## Slc28a2 – Sodium/nucleoside cotransporter 2 in Mus musculus

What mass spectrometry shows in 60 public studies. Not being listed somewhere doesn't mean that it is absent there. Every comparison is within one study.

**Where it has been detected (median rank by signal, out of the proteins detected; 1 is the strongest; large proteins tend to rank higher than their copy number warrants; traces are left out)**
• leukemia stem cells | #950 of 6100 (2 studies, 890 to 1000)
• marginal zone B cells | #1000 of 4900 (1 study)
• splenic marginal zone B cells | #1000 of 4900 (1 study)
• bone marrow neutrophils | #940 of 4000 (3 studies, 830 to 2300)
• lung neutrophils | #1400 of 4000 (2 studies, 900 to 1900)
• synovial fluid cells | #1300 of 3100 (1 study)
• peritoneal macrophages | #2000 of 6800 (1 study)
• blood myeloid cells | #2000 of 6000 (1 study)
• Hoxb8-derived neutrophils | #1800 of 3900 (1 study)
• bone marrow-derived macrophages | #2300 of 6100 (5 studies, 2200 to 4100)
• peritoneal exudate cells | #2100 of 4700 (1 study)
• lineage-negative bone marrow cells | #2000 of 4000 (1 study)
• peritoneal mast cells | #2300 of 4700 (1 study)
• Hoxb8 progenitor cells | #2400 of 4800 (1 study)
• spleen B cells | #2700 of 5900 (2 studies, 2600 to 2800)
• adipose tissue | #3000 of 6500 (1 study)
• B cells | #3200 of 6800 (2 studies, 1900 to 4400)
• naive CD4+ T cells | #2400 of 3800 (2 studies, 2000 to 2900)
• T cells | #2500 of 4000 (1 study)
• spleen | #3000 of 5400 (5 studies, 1600 to 3300)
• thymus | #3700 of 7900 (2 studies, 3200 to 4200)
• left ventricle | #2900 of 4800 (3 studies, 2800 to 3400)
• CD4+ T cells | #3600 of 7200 (4 studies, 1500 to 4300)
• CD8+ T cells | #3600 of 6600 (5 studies, 3000 to 4000)
• splenic red pulp macrophages | #3500 of 6400 (1 study)
• naive CD8+ T cells | #3000 of 4700 (2 studies, 2600 to 3500)
• bone marrow inflammatory monocytes | #3600 of 6700 (1 study)
• right ventricle | #3200 of 4800 (2 studies, 2900 to 3400)
• gonadal white adipocytes | #4000 of 7600 (1 study)
• activated CD4+ T cells | #3300 of 4800 (1 study)
• lymph node T cells | #3900 of 7000 (1 study)
• natural killer cells | #3200 of 4600 (1 study)
• heart left ventricle | #3600 of 5100 (1 study)
• diaphragm | #4100 of 6100 (1 study)
• forearm bone | #4300 of 6400 (1 study)
• brown adipose tissue | #4900 of 7900 (1 study)
• IMG microglial cells | #5100 of 7700 (2 studies, 4900 to 5400)
• subcutaneous adipose tissue | #5600 of 8700 (1 study)
• visceral adipose tissue | #5700 of 8700 (1 study)
• spinal cord macrophages | #5600 of 8400 (1 study)

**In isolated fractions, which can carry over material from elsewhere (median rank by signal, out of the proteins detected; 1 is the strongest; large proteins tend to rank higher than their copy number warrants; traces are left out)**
• bone marrow, membranes | #1600 of 8500 (1 study)

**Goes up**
• rapamycin vs no rapamycin, both with anti-IgM + anti-CD40 + IL-4, in primary B cells from mouse lymph nodes, activated in culture: 1.6-fold (n=3)
• LPS (6 h) vs untreated, wild type, in bone marrow-derived macrophages from mice: quantified only in WT LPS 6h (n=3)
• LPS (24 h) vs untreated, wild type, in bone marrow-derived macrophages from mice: quantified only in WT LPS 24h (n=3)
• LPS (48 h) vs untreated, wild type, in bone marrow-derived macrophages from mice: quantified only in WT LPS 48h (n=3)
• LPS (10 ng/ml, 24 h) vs untreated, in bone marrow-derived macrophages differentiated in vitro with M-CSF from C57BL/6J mice: 3.2-fold (n=4)
• day 4 neutrophils vs day 0 progenitors, control cells, in neutrophils differentiated from mouse Hoxb8 cells for 4 days vs mouse Hoxb8 cell-derived progenitors, before differentiation: 1.7-fold (n=3)
• LPS (24 h) vs untreated, in wild type cells, in immortalized adult-derived mouse microglial (IMG) cells: 4.3-fold (n=3)
• LPS (24 h) vs untreated, in Kdm5b knockout cells, in immortalized adult-derived mouse microglial (IMG) cells: 4.6-fold (n=3)
• imiquimod with vehicle gel vs vehicle gel only, in back skin of adult mice: 2.1-fold (n=6)
• 4 weeks vs 1 week of age, in spleen of C57BL/6J mice: 2.9-fold (n=10)

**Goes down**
• LPS + IL-4 stimulation vs naive, in primary B cells from mouse lymph nodes, activated in culture: 2-fold (n=3)
• activated vs naive, in primary B cells from mouse lymph nodes: 3.2-fold (n=3)
• LPS and IL-4 (24 h) vs naive, in CD19+ B cells sorted from lymph nodes of adult C57BL/6 mice: 2.3-fold (n=3)
• anti-CD40 (40 h) vs naive, in B cells purified from lymph nodes of adult C57BL/6 mice: 1.6-fold (n=3)
• anti-CD40 + IL-4 (40 h) vs naive, in B cells purified from lymph nodes of adult C57BL/6 mice: 6.2-fold (n=3)
• anti-IgM (40 h) vs naive, in B cells purified from lymph nodes of adult C57BL/6 mice: 5.7-fold (n=3)
• anti-IgM + anti-CD40 (40 h) vs naive, in B cells purified from lymph nodes of adult C57BL/6 mice: 6.8-fold (n=3); this study has 2 more such comparisons
• CD3/CD28 activation for 48 h vs non-stimulated, empty vector, in primary CD4+ T cells from mice transduced with an empty vector: 1.8-fold (n=4)
• CD3/CD28 stimulation for 48 h vs not stimulated, Foxk1 knockout, in CD8+ T cells from wild-type mice: 2.6-fold (n=4)
• Slc6a6 (TauT) knockout vs wild type, in Lin-negative leukemia stem cells sorted from spleens of leukemic mice: 2.6-fold (n=5)
• cligosiban vs vehicle gel, both with imiquimod, in back skin of adult mice: 1.5-fold (n=6)

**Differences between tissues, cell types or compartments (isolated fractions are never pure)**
• TIS vs parental cell lysate, in Mus musculus T-cell blasts: quantified only in CD4 TIS (n=3)
• TIS vs parental cell lysate, in Mus musculus T-cell blasts: quantified only in CD8 TIS (n=3)
• thymus vs spleen, in Mus musculus: quantified only in spleen (n=3)